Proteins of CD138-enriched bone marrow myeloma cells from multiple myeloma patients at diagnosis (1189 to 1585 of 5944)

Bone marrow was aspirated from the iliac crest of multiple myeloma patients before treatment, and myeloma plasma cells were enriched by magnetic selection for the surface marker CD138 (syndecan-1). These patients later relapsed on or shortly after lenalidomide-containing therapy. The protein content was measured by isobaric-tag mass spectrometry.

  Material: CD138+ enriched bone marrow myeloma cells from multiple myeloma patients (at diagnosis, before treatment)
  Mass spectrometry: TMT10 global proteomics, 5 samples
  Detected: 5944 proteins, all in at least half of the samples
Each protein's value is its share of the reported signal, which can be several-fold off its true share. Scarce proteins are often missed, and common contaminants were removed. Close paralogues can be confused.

PHF5A (PHD finger-like domain-containing protein 5A): 0.022%; KHDRBS1/KHDRBS2/KHDRBS3 (KH domain-containing, RNA-binding, signal transduction-associated protein 1): 0.022%; NDUFA4 (Cytochrome c oxidase subunit NDUFA4): 0.022%; ACTG2/ACTA1/ACTC1/… (Actin, gamma-enteric smooth muscle): 0.022%; UBE2M (NEDD8-conjugating enzyme Ubc12): 0.022%; ANKFY1 (Rabankyrin-5): 0.022%; CBR1 (Carbonyl reductase [NADPH] 1): 0.022%; DCPS (m7GpppX diphosphatase): 0.022%; PDP1 ([Pyruvate dehydrogenase [acetyl-transferring]]-phosphatase 1, mitochondrial): 0.022%; SNX1 (Sorting nexin-1): 0.022%; CASP4/CASP5 (Caspase-4): 0.022%; BLVRA (Biliverdin reductase A): 0.022%; SEPTIN6/SEPTIN8 (Septin-6): 0.022%; CSRP1 (Cysteine and glycine-rich protein 1): 0.022%; RFC2 (Replication factor C subunit 2): 0.022%; PTPN11 (Tyrosine-protein phosphatase non-receptor type 11): 0.022%; ESD (S-formylglutathione hydrolase): 0.022%; UAP1 (UDP-N-acetylhexosamine pyrophosphorylase): 0.022%; IFI35 (Interferon-induced 35 kDa protein): 0.022%; ARFGAP2 (ADP-ribosylation factor GTPase-activating protein 2): 0.022%; CTBP1 (C-terminal-binding protein 1): 0.022%; POLR2E (DNA-directed RNA polymerases I, II, and III subunit RPABC1): 0.022%; UGDH (UDP-glucose 6-dehydrogenase): 0.022%; PPIL1 (Peptidyl-prolyl cis-trans isomerase-like 1): 0.022%; INPP4A (Inositol polyphosphate-4-phosphatase type I A): 0.022%; VPS35 (Vacuolar protein sorting-associated protein 35): 0.022%.
PEPD (Xaa-Pro dipeptidase): 0.022%; PTPRC (Receptor-type tyrosine-protein phosphatase C): 0.022%; PRPS1 (Ribose-phosphate pyrophosphokinase 1): 0.022%; U2AF2 (Splicing factor U2AF 65 kDa subunit): 0.022%; TMSB10 (Thymosin beta-10): 0.022%; PGRMC2 (Membrane-associated progesterone receptor component 2): 0.022%; BCKDHA (2-oxoisovalerate dehydrogenase subunit alpha, mitochondrial): 0.022%; FABP5 (Fatty acid-binding protein 5): 0.022%; OSBP (Oxysterol-binding protein 1): 0.022%; TSNAX (Translin-associated protein X): 0.022%; MDC1 (Mediator of DNA damage checkpoint protein 1): 0.022%; TMX1 (Thioredoxin-related transmembrane protein 1): 0.022%; RPL14 (Large ribosomal subunit protein eL14): 0.022%; GBA1 (Lysosomal acid glucosylceramidase): 0.022%; NAPA (Alpha-soluble NSF attachment protein): 0.022%; CLASP2 (CLIP-associating protein 2): 0.022%; PRPF31 (U4/U6 small nuclear ribonucleoprotein Prp31): 0.022%; LRRC47 (Leucine-rich repeat-containing protein 47): 0.022%; SNX6 (Sorting nexin-6): 0.022%; GNB2/LZTS2 (Guanine nucleotide-binding protein G(I)/G(S)/G(T) subunit beta-2): 0.022%; DTYMK (Thymidylate kinase): 0.022%; PSMD12 (26S proteasome non-ATPase regulatory subunit 12): 0.022%; MON2 (Protein MON2 homolog): 0.022%; IRF2BP2 (Interferon regulatory factor 2-binding protein 2): 0.022%; EHBP1L1 (EH domain-binding protein 1-like protein 1): 0.022%; CA2 (Carbonic anhydrase 2): 0.022%.
ARHGEF1 (Rho guanine nucleotide exchange factor 1): 0.022%; QNG1 (Queuosine 5'-phosphate N-glycosylase/hydrolase): 0.022%; PARN (Poly(A)-specific ribonuclease PARN): 0.022%; GPX4 (Phospholipid hydroperoxide glutathione peroxidase GPX4): 0.022%; HK3/HKDC1 (Hexokinase-3): 0.021%; TATDN1 (Deoxyribonuclease TATDN1): 0.021%; TUBA4A (Tubulin alpha-4A chain): 0.021%; LYPLA2 (Acyl-protein thioesterase 2): 0.021%; RUFY1 (RUN and FYVE domain-containing protein 1): 0.021%; COPS4 (COP9 signalosome complex subunit 4): 0.021%; DHX30 (ATP-dependent RNA helicase DHX30): 0.021%; DDX27 (Probable ATP-dependent RNA helicase DDX27): 0.021%; RBM39 (RNA-binding protein 39): 0.021%; GMFG (Glia maturation factor gamma): 0.021%; TRIM25 (E3 ubiquitin/ISG15 ligase TRIM25): 0.021%; MFN2 (Mitofusin-2): 0.021%; DNAJC19 (Mitochondrial import inner membrane translocase subunit TIM14): 0.021%; ANP32B (Acidic leucine-rich nuclear phosphoprotein 32 family member B): 0.021%; TAF15 (TATA-binding protein-associated factor 2N): 0.021%; PRKD2/PRKD3/PRKD1 (Serine/threonine-protein kinase D2): 0.021%; TARDBP (TAR DNA-binding protein 43): 0.021%; STOML2 (Stomatin-like protein 2, mitochondrial): 0.021%; HEATR1 (HEAT repeat-containing protein 1): 0.021%; MRPS5 (Small ribosomal subunit protein uS5m): 0.021%; RPS6KA3/RPS6KA2/RPS6KA6 (Ribosomal protein S6 kinase alpha-3): 0.021%; WDR11 (WD repeat-containing protein 11): 0.021%.
UQCRB (Cytochrome b-c1 complex subunit 7): 0.021%; FTL (Ferritin light chain): 0.021%; YWHAH (14-3-3 protein eta): 0.021%; STOM (Stomatin): 0.021%; HSD17B12 (Very-long-chain 3-oxoacyl-CoA reductase): 0.021%; MAD1L1 (Mitotic spindle assembly checkpoint protein MAD1): 0.021%; PC (Pyruvate carboxylase, mitochondrial): 0.021%; TBL1XR1/TBL1Y (F-box-like/WD repeat-containing protein TBL1XR1): 0.021%; GALK1 (Galactokinase): 0.021%; TXLNA (Alpha-taxilin): 0.021%; MRPS22 (Small ribosomal subunit protein mS22): 0.021%; MYO1C (Unconventional myosin-Ic): 0.021%; UMPS (Uridine 5'-monophosphate synthase): 0.021%; ACSS2 (Acetyl-coenzyme A synthetase, cytoplasmic): 0.021%; PDLIM1 (PDZ and LIM domain protein 1): 0.021%; MRPL39 (Large ribosomal subunit protein mL39): 0.021%; YTHDF3 (YTH domain-containing family protein 3): 0.021%; HECTD1 (E3 ubiquitin-protein ligase HECTD1): 0.021%; ARFGEF2 (Brefeldin A-inhibited guanine nucleotide-exchange protein 2): 0.021%; TRAF3IP3 (TRAF3-interacting JNK-activating modulator): 0.021%; RANBP3 (Ran-binding protein 3): 0.021%; ASNS (Asparagine synthetase [glutamine-hydrolyzing]): 0.021%; TMA7 (Translation machinery-associated protein 7): 0.021%; DYNC1I2 (Cytoplasmic dynein 1 intermediate chain 2): 0.021%; XPO7 (Exportin-7): 0.021%; GALNT2 (Polypeptide N-acetylgalactosaminyltransferase 2): 0.021%.
ICAM1 (Intercellular adhesion molecule 1): 0.021%; PSMB1 (Proteasome subunit beta type-1): 0.021%; SMARCA2 (SWI/SNF-related matrix-associated actin-dependent regulator of chromatin subfamily A member 2): 0.021%; TSFM (Elongation factor Ts, mitochondrial): 0.021%; PAFAH1B1 (Platelet-activating factor acetylhydrolase IB subunit beta): 0.021%; TMF1 (TATA element modulatory factor): 0.021%; VWA5A (von Willebrand factor A domain-containing protein 5A): 0.021%; TIMM44 (Mitochondrial import inner membrane translocase subunit TIM44): 0.021%; FBP1 (Fructose-1,6-bisphosphatase 1): 0.021%; EDF1 (Endothelial differentiation-related factor 1): 0.021%; AHSA1 (Activator of 90 kDa heat shock protein ATPase homolog 1): 0.021%; ZC3H11A/ZC3H11B (Zinc finger CCCH domain-containing protein 11A): 0.021%; ALG2 (Alpha-1,3/1,6-mannosyltransferase ALG2): 0.021%; GTPBP4 (GTP-binding protein 4): 0.021%; ARPC4 (Actin-related protein 2/3 complex subunit 4): 0.021%; LZTFL1 (Leucine zipper transcription factor-like protein 1): 0.021%; HEMGN (Hemogen): 0.021%; WBP11 (WW domain-binding protein 11): 0.02%; PGAM5 (Serine/threonine-protein phosphatase PGAM5, mitochondrial): 0.02%; TTC1/TBC1D2 (Tetratricopeptide repeat protein 1): 0.02%; DEK (Protein DEK): 0.02%; TOP2A (DNA topoisomerase 2-alpha): 0.02%; GNPDA1 (Glucosamine-6-phosphate deaminase 1): 0.02%; AASS (Alpha-aminoadipic semialdehyde synthase, mitochondrial): 0.02%; BTK (Tyrosine-protein kinase BTK): 0.02%; PSMB4 (Proteasome subunit beta type-4): 0.02%.
EXOC7 (Exocyst complex component 7): 0.02%; ATP6V1B2/ATP6V1B1 (V-type proton ATPase subunit B, brain isoform): 0.02%; SAP18 (Histone deacetylase complex subunit SAP18): 0.02%; SEC13 (Protein SEC13 homolog): 0.02%; VPS33A (Vacuolar protein sorting-associated protein 33A): 0.02%; RPL38 (Large ribosomal subunit protein eL38): 0.02%; SNX12 (Sorting nexin-12): 0.02%; PDLIM5 (PDZ and LIM domain protein 5): 0.02%; RPL36AL (Ribosomal protein eL42-like): 0.02%; STT3B (Dolichyl-diphosphooligosaccharide--protein glycosyltransferase subunit STT3B): 0.02%; RRP1 (Ribosomal RNA processing protein 1 homolog A): 0.02%; YWHAB (14-3-3 protein beta/alpha): 0.02%; NUP210 (Nuclear pore membrane glycoprotein 210): 0.02%; PPP1CA (Serine/threonine-protein phosphatase PP1-alpha catalytic subunit): 0.02%; TIAL1 (Nucleolysin TIAR): 0.02%; OGT (UDP-N-acetylglucosamine--peptide N-acetylglucosaminyltransferase 110 kDa subunit): 0.02%; PDXDC1/PDXDC2P (Pyridoxal-dependent decarboxylase domain-containing protein 1): 0.02%; FAH (Fumarylacetoacetase): 0.02%; SRI (Sorcin): 0.02%; VAT1 (Synaptic vesicle membrane protein VAT-1 homolog): 0.02%; THYN1 (Thymocyte nuclear protein 1): 0.02%; ALOX5 (Polyunsaturated fatty acid 5-lipoxygenase): 0.02%; ARPC1A (Actin-related protein 2/3 complex subunit 1A): 0.02%; GAA (Lysosomal alpha-glucosidase): 0.02%; SPR/NFIL3 (Sepiapterin reductase): 0.02%; CLPP (ATP-dependent Clp protease proteolytic subunit, mitochondrial): 0.02%.
SEMA4A (Semaphorin-4A): 0.02%; AGPS (Alkyldihydroxyacetonephosphate synthase, peroxisomal): 0.02%; AMPD2 (AMP deaminase 2): 0.02%; NUP133 (Nuclear pore complex protein Nup133): 0.02%; DHRS7 (Dehydrogenase/reductase SDR family member 7): 0.02%; NDUFAF2 (NADH dehydrogenase [ubiquinone] 1 alpha subcomplex assembly factor 2): 0.02%; FAM3C (Protein FAM3C): 0.02%; PTPN1 (Tyrosine-protein phosphatase non-receptor type 1): 0.02%; CRNKL1 (Crooked neck-like protein 1): 0.02%; COG4 (Conserved oligomeric Golgi complex subunit 4): 0.02%; UBAP2L (Ubiquitin-associated protein 2-like): 0.02%; SH3GLB1 (Endophilin-B1): 0.02%; PTRH2 (Peptidyl-tRNA hydrolase 2, mitochondrial): 0.02%; COPS3 (COP9 signalosome complex subunit 3): 0.02%; HGS (Hepatocyte growth factor-regulated tyrosine kinase substrate): 0.02%; ISOC1 (Isochorismatase domain-containing protein 1): 0.02%; PCYOX1 (Prenylcysteine oxidase 1): 0.02%; EDC4 (Enhancer of mRNA-decapping protein 4): 0.02%; RFC4 (Replication factor C subunit 4): 0.02%; RAB8A (Ras-related protein Rab-8A): 0.02%; PPA1 (Inorganic pyrophosphatase): 0.02%; TXNDC11 (Thioredoxin domain-containing protein 11): 0.02%; PELO (Protein pelota homolog): 0.02%; ERLIN2 (Erlin-2): 0.02%; TSTD1 (Thiosulfate:glutathione sulfurtransferase): 0.02%; ARFIP1 (Arfaptin-1): 0.02%.
MYEF2 (Myelin expression factor 2): 0.02%; PCNT (Pericentrin): 0.02%; U2AF1/U2AF1L4 (Splicing factor U2AF 35 kDa subunit): 0.02%; PYCR2 (Pyrroline-5-carboxylate reductase 2): 0.02%; DCTN2 (Dynactin subunit 2): 0.02%; AARS2/RANBP17 (Alanine--tRNA ligase, mitochondrial): 0.02%; NUP37 (Nucleoporin Nup37): 0.02%; PPID (Peptidyl-prolyl cis-trans isomerase D): 0.02%; LYPLAL1 (Lysophospholipase-like protein 1): 0.02%; PDIA2 (Protein disulfide-isomerase A2): 0.02%; FKBP8 (Peptidyl-prolyl cis-trans isomerase FKBP8): 0.02%; VPS45 (Vacuolar protein sorting-associated protein 45): 0.02%; MECR (Enoyl-[acyl-carrier-protein] reductase, mitochondrial): 0.02%; UBE3A (Ubiquitin-protein ligase E3A): 0.02%; PDCD10 (Programmed cell death protein 10): 0.02%; DCTN3 (Dynactin subunit 3): 0.02%; UBXN4 (UBX domain-containing protein 4): 0.019%; DNAJC10 (DnaJ homolog subfamily C member 10): 0.019%; ABHD11 (sn-1-specific diacylglycerol lipase ABHD11): 0.019%; GNL3/FRMD4A (Guanine nucleotide-binding protein-like 3): 0.019%; VASP (Vasodilator-stimulated phosphoprotein): 0.019%; UFM1 (Ubiquitin-fold modifier 1): 0.019%; NDUFS5 (NADH dehydrogenase [ubiquinone] iron-sulfur protein 5): 0.019%; RMDN1 (Regulator of microtubule dynamics protein 1): 0.019%; WIPF1 (WAS/WASL-interacting protein family member 1): 0.019%; CPOX (Oxygen-dependent coproporphyrinogen-III oxidase, mitochondrial): 0.019%.
RPL34 (Large ribosomal subunit protein eL34): 0.019%; PPP4R3A (Serine/threonine-protein phosphatase 4 regulatory subunit 3A): 0.019%; PPP1R18 (Phostensin): 0.019%; DPYSL2/CRMP1 (Dihydropyrimidinase-related protein 2): 0.019%; AHSP (Alpha-hemoglobin-stabilizing protein): 0.019%; USP24 (Ubiquitin carboxyl-terminal hydrolase 24): 0.019%; SFN (14-3-3 protein sigma): 0.019%; BZW2 (eIF5-mimic protein 1): 0.019%; PRKAR2A (cAMP-dependent protein kinase type II-alpha regulatory subunit): 0.019%; GATD3 (Glutamine amidotransferase-like class 1 domain-containing protein 3, mitochondrial): 0.019%; TM9SF4 (Transmembrane 9 superfamily member 4): 0.019%; QDPR (Dihydropteridine reductase): 0.019%; SUPV3L1 (ATP-dependent RNA helicase SUPV3L1, mitochondrial): 0.019%; PAXX (Protein PAXX): 0.019%; NFX1 (Transcriptional repressor NF-X1): 0.019%; NIPSNAP2 (Protein NipSnap homolog 2): 0.019%; ATP5MG/ATP5MGL (ATP synthase F(0) complex subunit g, mitochondrial): 0.019%; VDAC3 (Non-selective voltage-gated ion channel VDAC3): 0.019%; NIF3L1/SOHLH2 (NIF3-like protein 1): 0.019%; C3 (Complement C3): 0.019%; UBE2N/UBE2NL (Ubiquitin-conjugating enzyme E2 N): 0.019%; SRM (Spermidine synthase): 0.019%; PSMA2 (Proteasome subunit alpha type-2): 0.019%; SNRPN/SNRPB (Small nuclear ribonucleoprotein-associated protein N): 0.019%; ABCF2 (ATP-binding cassette sub-family F member 2): 0.019%; TRNT1 (CCA tRNA nucleotidyltransferase 1, mitochondrial): 0.019%.
CLIC4 (Chloride intracellular channel protein 4): 0.019%; SRSF6 (Serine/arginine-rich splicing factor 6): 0.019%; NUP107 (Nuclear pore complex protein Nup107): 0.019%; ADSS2/ADSS1 (Adenylosuccinate synthetase isozyme 2): 0.019%; POLR1A (DNA-directed RNA polymerase I subunit RPA1): 0.019%; SRC/MST1R/FRK/… (Proto-oncogene tyrosine-protein kinase Src): 0.019%; TMED9 (Transmembrane emp24 domain-containing protein 9): 0.019%; NAT10 (RNA cytidine acetyltransferase): 0.019%; NUP50 (Nuclear pore complex protein Nup50): 0.019%; TBC1D15 (TBC1 domain family member 15): 0.019%; FKBP15 (FK506-binding protein 15): 0.019%; OS9 (Protein OS-9): 0.019%; EWSR1 (RNA-binding protein EWS): 0.019%; LRRC40 (Leucine-rich repeat-containing protein 40): 0.019%; MTOR (Serine/threonine-protein kinase mTOR): 0.019%; RASA2 (Ras GTPase-activating protein 2): 0.019%; SYNRG (Synergin gamma): 0.019%; G3BP1 (Ras GTPase-activating protein-binding protein 1): 0.019%; MAP2K3 (Dual specificity mitogen-activated protein kinase kinase 3): 0.019%; HDGFL2 (Hepatoma-derived growth factor-related protein 2): 0.019%; RNASEH2A (Ribonuclease H2 subunit A): 0.019%; IST1 (IST1 homolog): 0.019%; GMDS (GDP-mannose 4,6 dehydratase): 0.019%; NRDC (Nardilysin): 0.019%; NEK9/MACROH2A2 (Serine/threonine-protein kinase Nek9): 0.019%; CHMP4A (Charged multivesicular body protein 4A): 0.019%.
PYCR1 (Pyrroline-5-carboxylate reductase 1, mitochondrial): 0.019%; RNF40 (E3 ubiquitin-protein ligase BRE1B): 0.019%; SLC25A5/SLC25A31 (ADP/ATP translocase 2): 0.018%; RPL27 (Large ribosomal subunit protein eL27): 0.018%; FTO (Alpha-ketoglutarate-dependent dioxygenase FTO): 0.018%; WDR44 (WD repeat-containing protein 44): 0.018%; MCUR1 (Mitochondrial calcium uniporter regulator 1): 0.018%; BLMH (Bleomycin hydrolase): 0.018%; ASAH1 (Acid ceramidase): 0.018%; STRN3 (Striatin-3): 0.018%; KIF21A (Kinesin-like protein KIF21A): 0.018%; CAMP (Cathelicidin antimicrobial peptide): 0.018%; SYNE1 (Nesprin-1): 0.018%; BOLA2 (BolA-like protein 2): 0.018%; SMARCC1 (SWI/SNF complex subunit SMARCC1): 0.018%; APPL1 (DCC-interacting protein 13-alpha): 0.018%; PURA (Transcriptional activator protein Pur-alpha): 0.018%; EXOSC10 (Exosome complex component 10): 0.018%; RPS14 (Small ribosomal subunit protein uS11): 0.018%; SPECC1 (Cytospin-B): 0.018%; ARF4 (ADP-ribosylation factor 4): 0.018%; OAT (Ornithine aminotransferase, mitochondrial): 0.018%; TMEM263 (Transmembrane protein 263): 0.018%; MRPL9 (Large ribosomal subunit protein bL9m): 0.018%; PRRC1 (Protein PRRC1): 0.018%; ATP5F1D (ATP synthase F(1) complex subunit delta, mitochondrial): 0.018%.
COG1 (Conserved oligomeric Golgi complex subunit 1): 0.018%; IPO9 (Importin-9): 0.018%; TSN (Translin): 0.018%; CLINT1/AFF3 (Clathrin interactor 1): 0.018%; STAT3 (Signal transducer and activator of transcription 3): 0.018%; CASP10 (Caspase-10): 0.018%; GGH (Gamma-glutamyl hydrolase): 0.018%; SOD2 (Superoxide dismutase [Mn], mitochondrial): 0.018%; CYC1 (Cytochrome c1, heme protein, mitochondrial): 0.018%; CAB39 (Calcium-binding protein 39): 0.018%; S100A12 (Protein S100-A12): 0.018%; CTPS1 (CTP synthase 1): 0.018%; NDUFV2 (NADH dehydrogenase [ubiquinone] flavoprotein 2, mitochondrial): 0.018%; STX5 (Syntaxin-5): 0.018%; SLC3A2 (Amino acid transporter heavy chain SLC3A2): 0.018%; RPS28 (Small ribosomal subunit protein eS28): 0.018%; NOC3L (Nucleolar complex protein 3 homolog): 0.018%; ANKHD1 (Ankyrin repeat and KH domain-containing protein 1): 0.018%; CISD1 (CDGSH iron-sulfur domain-containing protein 1): 0.018%; BRD4/BRDT (Bromodomain-containing protein 4): 0.018%; CTSB (Cathepsin B): 0.018%; DIS3 (Exosome complex exonuclease RRP44): 0.018%; RUVBL1 (RuvB-like 1): 0.018%; NDUFA12 (NADH dehydrogenase [ubiquinone] 1 alpha subcomplex subunit 12): 0.018%; CIAPIN1 (Anamorsin): 0.018%; HSPA13 (Heat shock 70 kDa protein 13): 0.018%.
VRK1 (Serine/threonine-protein kinase VRK1): 0.018%; RMDN3 (Regulator of microtubule dynamics protein 3): 0.018%; ARPC3 (Actin-related protein 2/3 complex subunit 3): 0.018%; ITGA4 (Integrin alpha-4): 0.018%; TBCD (Tubulin-specific chaperone D): 0.018%; KDM2A/PDE4DIP (Lysine-specific demethylase 2A): 0.018%; CLPTM1L (Lipid scramblase CLPTM1L): 0.018%; GTPBP1 (GTP-binding protein 1): 0.018%; MRPS26 (Small ribosomal subunit protein mS26): 0.018%; TTLL12 (Tubulin--tyrosine ligase-like protein 12): 0.018%; MDP1/NEDD8 (Magnesium-dependent phosphatase 1): 0.018%; ATP8A1/ATP8A2 (Phospholipid-transporting ATPase IA): 0.018%; GUK1 (Guanylate kinase): 0.018%; PUS1 (Pseudouridylate synthase 1 homolog): 0.018%; DNAJB1 (DnaJ homolog subfamily B member 1): 0.018%; FXR1 (RNA-binding protein FXR1): 0.018%; AKR7A2/AKR7L/AKR7A3 (Aflatoxin B1 aldehyde reductase member 2): 0.018%; DAZAP1 (DAZ-associated protein 1): 0.018%; CC2D1A/COL1A2/COL12A1 (Coiled-coil and C2 domain-containing protein 1A): 0.018%; WDR3 (WD repeat-containing protein 3): 0.018%; AIP (AH receptor-interacting protein): 0.018%; RDH14 (Retinol dehydrogenase 14): 0.018%; LRP1 (Prolow-density lipoprotein receptor-related protein 1): 0.018%; AIMP2 (Aminoacyl tRNA synthase complex-interacting multifunctional protein 2): 0.018%; NACA (Nascent polypeptide-associated complex subunit alpha): 0.018%; SPAG9 (C-Jun-amino-terminal kinase-interacting protein 4): 0.018%.
SP100 (Nuclear autoantigen Sp-100): 0.018%; PADI4/KIF26B (Protein-arginine deiminase type-4): 0.017%; FUS (RNA-binding protein FUS): 0.017%; SLC25A4 (ADP/ATP translocase 1): 0.017%; CAPG (Macrophage-capping protein): 0.017%; EIF4A2 (Eukaryotic initiation factor 4A-II): 0.017%; PPP2CA/PPP2CB (Serine/threonine-protein phosphatase 2A catalytic subunit alpha isoform): 0.017%; LYZ (Lysozyme C): 0.017%; STMN1/STMN4 (Stathmin): 0.017%; RAB2A (Ras-related protein Rab-2A): 0.017%; CCS (Copper chaperone for superoxide dismutase): 0.017%; ARHGAP25 (Rho GTPase-activating protein 25): 0.017%; DDAH2 (Putative hydrolase DDAH2): 0.017%; CAPZA1 (F-actin-capping protein subunit alpha-1): 0.017%; SLC4A1 (Band 3 anion transport protein): 0.017%; PPAT (Amidophosphoribosyltransferase): 0.017%; KIAA1217 (Sickle tail protein homolog): 0.017%; STRN (Striatin): 0.017%; CAPN1 (Calpain-1 catalytic subunit): 0.017%; MAP2K2 (Dual specificity mitogen-activated protein kinase kinase 2): 0.017%; THOC1 (THO complex subunit 1): 0.017%; VPS13A (Intermembrane lipid transfer protein VPS13A): 0.017%; PCBP2 (Poly(rC)-binding protein 2): 0.017%; GLYR1 (Cytokine-like nuclear factor N-PAC): 0.017%; PMPCA (Mitochondrial-processing peptidase subunit alpha): 0.017%; CNBP (CCHC-type zinc finger nucleic acid binding protein): 0.017%.
PHIP/BRWD3 (PH-interacting protein): 0.017%; TMED2 (Transmembrane emp24 domain-containing protein 2): 0.017%; COMT (Catechol O-methyltransferase): 0.017%; GALNT7 (N-acetylgalactosaminyltransferase 7): 0.017%; PFKP (ATP-dependent 6-phosphofructokinase, platelet type): 0.017%; NAXE (NAD(P)H-hydrate epimerase): 0.017%; LSM8 (U6 snRNA-associated Sm-like protein LSm8): 0.017%; RBM6 (RNA-binding protein 6): 0.017%; ATP5PB (ATP synthase peripheral stalk subunit b, mitochondrial): 0.017%; DIABLO (Diablo IAP-binding mitochondrial protein): 0.017%; ERO1A (ERO1-like protein alpha): 0.017%; DDX56 (Probable ATP-dependent RNA helicase DDX56): 0.017%; GYG1 (Glycogenin-1): 0.017%; GALK2 (N-acetylgalactosamine kinase): 0.017%; PPM1K (Protein phosphatase Mn(2+)-dependent 1K): 0.017%; LTN1 (E3 ubiquitin-protein ligase listerin): 0.017%; RBM26 (RNA-binding protein 26): 0.017%; DENR (Density-regulated protein): 0.017%; PSMD14 (26S proteasome non-ATPase regulatory subunit 14): 0.017%; COPE (Coatomer subunit epsilon): 0.017%; VPS11/ABCB11 (Vacuolar protein sorting-associated protein 11 homolog): 0.017%; PREP (Prolyl endopeptidase): 0.017%; DDX41 (Probable ATP-dependent RNA helicase DDX41): 0.017%; EPB41L2 (Band 4.1-like protein 2): 0.017%; LAS1L (Ribosomal biogenesis protein LAS1L): 0.017%; SET (Protein SET): 0.017%.
MX2 (Interferon-induced GTP-binding protein Mx2): 0.017%; KDM3B (Lysine-specific demethylase 3B): 0.017%; H1-0 (Histone H1.0): 0.017%; INTS13 (Integrator complex subunit 13): 0.017%; PFDN2 (Prefoldin subunit 2): 0.017%; COX17 (Cytochrome c oxidase copper chaperone): 0.017%; FAHD2A (Oxaloacetate tautomerase FAHD2A, mitochondrial): 0.017%.